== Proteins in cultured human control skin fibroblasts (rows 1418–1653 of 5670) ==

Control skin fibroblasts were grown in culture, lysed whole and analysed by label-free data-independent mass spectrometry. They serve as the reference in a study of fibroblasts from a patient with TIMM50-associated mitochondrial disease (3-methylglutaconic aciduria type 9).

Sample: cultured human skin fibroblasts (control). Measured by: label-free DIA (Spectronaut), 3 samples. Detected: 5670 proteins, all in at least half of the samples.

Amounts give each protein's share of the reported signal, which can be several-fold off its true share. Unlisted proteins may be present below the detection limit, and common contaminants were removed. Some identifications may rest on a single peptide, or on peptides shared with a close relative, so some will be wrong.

- Ubiquitin-conjugating enzyme E2 H (UBE2H); 81 ppm
- Programmed cell death protein 4 (PDCD4); 81 ppm
- Dipeptidyl peptidase 9 (DPP9); 81 ppm
- Fibronectin type III domain-containing protein 3B (FNDC3B); 81 ppm
- Serine/threonine-protein kinase Nek7 (NEK7); 81 ppm
- NADH dehydrogenase [ubiquinone] iron-sulfur protein 6, mitochondrial (NDUFS6); 81 ppm
- Bystin (BYSL); 81 ppm
- Proteasome activator complex subunit 1 (PSME1); 81 ppm
- Kynurenine--oxoglutarate transaminase 3 (KYAT3); 81 ppm
- SHC-transforming protein 1 (SHC1); 81 ppm
- Zinc finger CCCH domain-containing protein 15 (ZC3H15); 81 ppm
- Vacuolar protein sorting-associated protein VTA1 homolog (VTA1); 81 ppm
- CCN family member 1 (CCN1); 81 ppm
- Polyribonucleotide nucleotidyltransferase 1, mitochondrial (PNPT1); 80 ppm
- Guanidinoacetate N-methyltransferase (GAMT); 80 ppm
- Dedicator of cytokinesis protein 7 (DOCK7); 80 ppm
- Leukocyte elastase inhibitor (SERPINB1); 80 ppm
- Arf-GAP with coiled-coil, ANK repeat and PH domain-containing protein 2 (ACAP2); 80 ppm
- 3-hydroxyisobutyrate dehydrogenase, mitochondrial (HIBADH); 80 ppm
- Protein transport protein Sec61 subunit gamma (SEC61G); 80 ppm
- Glutamine synthetase (GLUL); 80 ppm
- Cytochrome b-c1 complex subunit Rieske, mitochondrial (UQCRFS1); 80 ppm
- Pumilio homolog 3 (PUM3); 80 ppm
- Ubiquitin carboxyl-terminal hydrolase isozyme L5 (UCHL5); 80 ppm
- Serine/threonine-protein kinase TAO3 (TAOK3); 80 ppm
- 5'(3')-deoxyribonucleotidase, cytosolic type (NT5C); 80 ppm
- KN motif and ankyrin repeat domain-containing protein 2 (KANK2); 80 ppm
- Major prion protein (PRNP); 80 ppm
- Nuclear pore complex protein Nup155 (NUP155); 79 ppm
- Cytoplasmic FMR1-interacting protein 1 (CYFIP1); 79 ppm
- Splicing factor 3A subunit 1 (SF3A1); 79 ppm
- Nuclear pore complex protein Nup88 (NUP88); 79 ppm
- Small ribosomal subunit protein bS1m (MRPS28); 79 ppm
- High mobility group protein B1 (HMGB1); 79 ppm
- U4/U6.U5 tri-snRNP-associated protein 1 (SART1); 79 ppm
- Nucleoporin SEH1 (SEH1L); 79 ppm
- Inactive tyrosine-protein kinase PEAK1 (PEAK1); 78 ppm
- Vam6/Vps39-like protein (VPS39); 78 ppm
- Gamma-glutamyl hydrolase (GGH); 78 ppm
- Myosin-10 (MYH10); 78 ppm
- Ubiquitin-like modifier-activating enzyme 7 (UBA7); 78 ppm
- U6 snRNA-associated Sm-like protein LSm4 (LSM4); 78 ppm
- Large ribosomal subunit protein bL19m (MRPL19); 78 ppm
- DNA replication licensing factor MCM6 (MCM6); 78 ppm
- SH3 and PX domain-containing protein 2B (SH3PXD2B); 78 ppm
- Alpha-1,6-mannosyl-glycoprotein 2-beta-N-acetylglucosaminyltransferase (MGAT2); 78 ppm
- Rho guanine nucleotide exchange factor 17 (ARHGEF17); 78 ppm
- Protein XRP2 (RP2); 78 ppm
- Transcription factor A, mitochondrial (TFAM); 78 ppm
- Methylosome protein WDR77 (WDR77); 78 ppm
- Ceramide transfer protein (CERT1); 78 ppm
- Metastasis-associated protein MTA2 (MTA2); 78 ppm
- Coiled-coil domain-containing protein 43 (CCDC43); 78 ppm
- Zinc finger CCCH domain-containing protein 11A (ZC3H11A); 78 ppm
- Flotillin-1 (FLOT1); 77 ppm
- DNA replication licensing factor MCM2 (MCM2); 77 ppm
- Large ribosomal subunit protein mL50 (MRPL50); 77 ppm
- Protein VAC14 homolog (VAC14); 77 ppm
- NAD(P)H dehydrogenase [quinone] 1 (NQO1); 77 ppm
- Trafficking protein particle complex subunit 1 (TRAPPC1); 77 ppm
- Serine/threonine-protein kinase mTOR (MTOR); 77 ppm
- Unconventional myosin-Ie (MYO1E); 77 ppm
- KIF-binding protein (KIFBP); 77 ppm
- Coiled-coil domain-containing protein 124 (CCDC124); 76 ppm
- Vesicle-fusing ATPase (NSF); 76 ppm
- Serine/threonine-protein kinase MRCK beta (CDC42BPB); 76 ppm
- Replication protein A 70 kDa DNA-binding subunit (RPA1); 76 ppm
- AP-2 complex subunit mu (AP2M1); 76 ppm
- PDZ domain-containing protein GIPC1 (GIPC1); 76 ppm
- Aspartate--tRNA ligase, mitochondrial (DARS2); 76 ppm
- Syntaxin-binding protein 3 (STXBP3); 76 ppm
- Protein SCO1 homolog, mitochondrial (SCO1); 76 ppm
- Large ribosomal subunit protein uL5 (RPL11); 76 ppm
- S-adenosylmethionine synthase isoform type-2 (MAT2A); 76 ppm
- Prostaglandin E synthase 2 (PTGES2); 76 ppm
- Non-selective voltage-gated ion channel VDAC3 (VDAC3); 76 ppm
- Signal transducer and activator of transcription 6 (STAT6); 75 ppm
- ATP-binding cassette sub-family F member 2 (ABCF2); 75 ppm
- Syntaxin-6 (STX6); 75 ppm
- Guanine nucleotide-exchange factor SEC12 (PREB); 75 ppm
- Mitochondrial carrier homolog 1 (MTCH1); 75 ppm
- Tumor susceptibility gene 101 protein (TSG101); 75 ppm
- Ubiquitin carboxyl-terminal hydrolase 14 (USP14); 75 ppm
- Proteasome assembly chaperone 3 (PSMG3); 75 ppm
- Collagen alpha-1(VII) chain (COL7A1); 75 ppm
- DnaJ homolog subfamily C member 11 (DNAJC11); 75 ppm
- Exocyst complex component 2 (EXOC2); 75 ppm
- Protein IWS1 homolog (IWS1); 75 ppm
- Cleavage and polyadenylation specificity factor subunit 1 (CPSF1); 75 ppm
- Enhancer of mRNA-decapping protein 4 (EDC4); 75 ppm
- Sorbitol dehydrogenase (SORD); 74 ppm
- Deoxyribonuclease-2-alpha (DNASE2); 74 ppm
- Erlin-1 (ERLIN1); 74 ppm
- AP-2 complex subunit beta (AP2B1); 74 ppm
- Cdc42 effector protein 2 (CDC42EP2); 74 ppm
- Insulin-like growth factor-binding protein 3 (IGFBP3); 74 ppm
- Calcium-regulated heat-stable protein 1 (CARHSP1); 74 ppm
- DNA-directed RNA polymerase II subunit RPB2 (POLR2B); 74 ppm
- Trafficking protein particle complex subunit 5 (TRAPPC5); 74 ppm
- Nuclear receptor-binding protein (NRBP1); 74 ppm
- Cytochrome c oxidase assembly protein COX20, mitochondrial (COX20); 74 ppm
- Lysosomal alpha-mannosidase (MAN2B1); 74 ppm
- Translin-associated protein X (TSNAX); 74 ppm
- Vitamin K epoxide reductase complex subunit 1-like protein 1 (VKORC1L1); 74 ppm
- Monoglyceride lipase (MGLL); 73 ppm
- TBC1 domain family member 23 (TBC1D23); 73 ppm
- Copper chaperone for superoxide dismutase (CCS); 73 ppm
- Zinc finger protein 579 (ZNF579); 73 ppm
- Biogenesis of lysosome-related organelles complex 1 subunit 3 (BLOC1S3); 73 ppm
- Pentraxin-related protein PTX3 (PTX3); 73 ppm
- Mitochondrial import receptor subunit TOM34 (TOMM34); 73 ppm
- Very-long-chain (3R)-3-hydroxyacyl-CoA dehydratase 3 (HACD3); 73 ppm
- Lysophosphatidylcholine acyltransferase 2 (LPCAT2); 73 ppm
- Protein phosphatase methylesterase 1 (PPME1); 73 ppm
- Ras-related protein Rap-2b (RAP2B); 73 ppm
- Enhancer of rudimentary homolog (ERH); 73 ppm
- Beta-centractin (ACTR1B); 72 ppm
- Barrier-to-autointegration factor (BANF1); 72 ppm
- Inactive hydroxysteroid dehydrogenase-like protein 1 (HSDL1); 72 ppm
- Serine racemase (SRR); 72 ppm
- RNA-binding protein FXR2 (FXR2); 72 ppm
- Immunoglobulin-binding protein 1 (IGBP1); 72 ppm
- Nuclear pore glycoprotein p62 (NUP62); 72 ppm
- tRNA (guanine-N(7)-)-methyltransferase (METTL1); 72 ppm
- Nucleoredoxin (NXN); 72 ppm
- DmX-like protein 1 (DMXL1); 72 ppm
- Semaphorin-7A (SEMA7A); 72 ppm
- SUN domain-containing protein 2 (SUN2); 72 ppm
- WASH complex subunit 3 (WASHC3); 72 ppm
- Ribonucleoside-diphosphate reductase large subunit (RRM1); 72 ppm
- NADH dehydrogenase [ubiquinone] 1 beta subcomplex subunit 5, mitochondrial (NDUFB5); 72 ppm
- Dickkopf-related protein 3 (DKK3); 72 ppm
- Ubiquitin-like modifier-activating enzyme 6 (UBA6); 71 ppm
- Acetyl-coenzyme A synthetase, cytoplasmic (ACSS2); 71 ppm
- Prenylated Rab acceptor protein 1 (RABAC1); 71 ppm
- TBC1 domain family member 5 (TBC1D5); 71 ppm
- Sorting nexin-17 (SNX17); 71 ppm
- NADH dehydrogenase [ubiquinone] 1 beta subcomplex subunit 3 (NDUFB3); 71 ppm
- DNA topoisomerase 2-beta (TOP2B); 71 ppm
- Exocyst complex component 3 (EXOC3); 71 ppm
- UDP-N-acetylhexosamine pyrophosphorylase-like protein 1 (UAP1L1); 71 ppm
- RNA-binding protein 3 (RBM3); 71 ppm
- Hydroxymethylglutaryl-CoA synthase, cytoplasmic (HMGCS1); 71 ppm
- Adhesion G protein-coupled receptor E5 (ADGRE5); 71 ppm
- Leucine-rich repeat protein SHOC-2 (SHOC2); 71 ppm
- ATP-citrate synthase (ACLY); 71 ppm
- Lipid scramblase CLPTM1L (CLPTM1L); 71 ppm
- Transmembrane protein 14C (TMEM14C); 70 ppm
- Cdc42 effector protein 3 (CDC42EP3); 70 ppm
- Pre-rRNA-processing protein TSR1 homolog (TSR1); 70 ppm
- WD40 repeat-containing protein SMU1 (SMU1); 70 ppm
- Zinc finger RNA-binding protein (ZFR); 70 ppm
- Probable ATP-dependent RNA helicase DDX23 (DDX23); 70 ppm
- Large ribosomal subunit protein bL17m (MRPL17); 70 ppm
- Rab11 family-interacting protein 5 (RAB11FIP5); 70 ppm
- Selenoprotein F (SELENOF); 70 ppm
- WD repeat and FYVE domain-containing protein 1 (WDFY1); 70 ppm
- SNW domain-containing protein 1 (SNW1); 69 ppm
- Neutral amino acid transporter A (SLC1A4); 69 ppm
- Exocyst complex component 8 (EXOC8); 69 ppm
- Small ribosomal subunit protein uS11m (MRPS11); 69 ppm
- Charged multivesicular body protein 6 (CHMP6); 69 ppm
- Ubiquitin carboxyl-terminal hydrolase 10 (USP10); 69 ppm
- Serine/threonine-protein phosphatase 4 catalytic subunit (PPP4C); 69 ppm
- Ribosome biogenesis protein BRX1 homolog (BRIX1); 69 ppm
- Twisted gastrulation protein homolog 1 (TWSG1); 69 ppm
- Ubiquitin-like-conjugating enzyme ATG3 (ATG3); 69 ppm
- Structural maintenance of chromosomes protein 3 (SMC3); 69 ppm
- Clustered mitochondria protein homolog (CLUH); 69 ppm
- Sec1 family domain-containing protein 1 (SCFD1); 69 ppm
- Protein transport protein Sec23B (SEC23B); 69 ppm
- ADP-ribosylation factor-binding protein GGA1 (GGA1); 69 ppm
- Peptidyl-prolyl cis-trans isomerase-like 1 (PPIL1); 69 ppm
- DBIRD complex subunit ZNF326 (ZNF326); 68 ppm
- Glycolipid transfer protein (GLTP); 68 ppm
- DNA replication licensing factor MCM5 (MCM5); 68 ppm
- EGF domain-specific O-linked N-acetylglucosamine transferase (EOGT); 68 ppm
- Protein FAM50A (FAM50A); 68 ppm
- Translational activator of cytochrome c oxidase 1 (TACO1); 68 ppm
- Transmembrane emp24 domain-containing protein 5 (TMED5); 68 ppm
- H/ACA ribonucleoprotein complex subunit 1 (GAR1); 68 ppm
- Stromal cell-derived factor 2-like protein 1 (SDF2L1); 68 ppm
- Zinc finger Ran-binding domain-containing protein 2 (ZRANB2); 68 ppm
- Neudesin (NENF); 68 ppm
- Glycosyltransferase 8 domain-containing protein 1 (GLT8D1); 68 ppm
- NudC domain-containing protein 3 (NUDCD3); 68 ppm
- 60S ribosomal export protein NMD3 (NMD3); 67 ppm
- Aldo-keto reductase family 1 member C2 (AKR1C2); 67 ppm
- m7GpppX diphosphatase (DCPS); 67 ppm
- G-protein coupled receptor 176 (GPR176); 67 ppm
- Diphosphoinositol polyphosphate phosphohydrolase 1 (NUDT3); 67 ppm
- Charged multivesicular body protein 4a (CHMP4A); 67 ppm
- Ubiquitin-like protein ISG15 (ISG15); 67 ppm
- Peptidyl-prolyl cis-trans isomerase-like 3 (PPIL3); 67 ppm
- Carnitine O-acetyltransferase (CRAT); 67 ppm
- NHL repeat-containing protein 2 (NHLRC2); 67 ppm
- Protein GPR108 (GPR108); 67 ppm
- Glutamine--tRNA ligase (QARS1); 67 ppm
- Small COPII coat GTPase SAR1B (SAR1B); 67 ppm
- ADP-ribose pyrophosphatase, mitochondrial (NUDT9); 67 ppm
- Inositol-trisphosphate 3-kinase C (ITPKC); 67 ppm
- Raftlin (RFTN1); 67 ppm
- N-alpha-acetyltransferase 10 (NAA10); 67 ppm
- Autophagy protein 5 (ATG5); 67 ppm
- Pleiotropic regulator 1 (PLRG1); 67 ppm
- Phosphatidylinositol 3,4,5-trisphosphate 3-phosphatase and dual-specificity protein phosphatase PTEN (PTEN); 67 ppm
- E3 SUMO-protein ligase RanBP2 (RANBP2); 67 ppm
- Mitochondrial inner membrane m-AAA protease component AFG3L2 (AFG3L2); 67 ppm
- Eukaryotic translation initiation factor 1A, X-chromosomal (EIF1AX); 66 ppm
- Long-chain fatty acid transport protein 4 (SLC27A4); 66 ppm
- NAD(P)H-hydrate epimerase (NAXE); 66 ppm
- iRT-Kit_WR_l; 66 ppm
- Prostaglandin G/H synthase 1 (PTGS1); 66 ppm
- Transcriptional regulator ATRX (ATRX); 66 ppm
- E3 ubiquitin-protein ligase RNF213 (RNF213); 66 ppm
- Dymeclin (DYM); 66 ppm
- HEAT repeat-containing protein 1 (HEATR1); 66 ppm
- RAB11-binding protein RELCH (RELCH); 66 ppm
- Lipase maturation factor 2 (LMF2); 66 ppm
- Ferrochelatase, mitochondrial (FECH); 66 ppm
- Glycogen synthase kinase-3 beta (GSK3B); 66 ppm
- ATP synthase F(0) complex subunit j, mitochondrial (ATP5MJ); 66 ppm
- KH domain-containing RNA-binding protein QKI (QKI); 66 ppm
- Carnitine O-palmitoyltransferase 2, mitochondrial (CPT2); 66 ppm
- Nuclear cap-binding protein subunit 1 (NCBP1); 66 ppm
- Ribosomal RNA processing protein 1 homolog A (RRP1); 65 ppm
- Dihydrolipoyllysine-residue succinyltransferase component of 2-oxoglutarate dehydrogenase complex, mitochondrial (DLST); 65 ppm
- Ubiquitin-conjugating enzyme E2 A (UBE2A); 65 ppm
- Tubulin-specific chaperone cofactor E-like protein (TBCEL); 65 ppm
- Mitochondrial glutamate carrier 1 (SLC25A22); 65 ppm
- Small ribosomal subunit protein uS7m (MRPS7); 65 ppm
- Constitutive coactivator of PPAR-gamma-like protein 1 (FAM120A); 65 ppm
- Deoxyribose-phosphate aldolase (DERA); 65 ppm
- Protein FAM114A2 (FAM114A2); 65 ppm
- Nuclear pore complex protein Nup133 (NUP133); 65 ppm
- Actin-binding protein WASF2 (WASF2); 65 ppm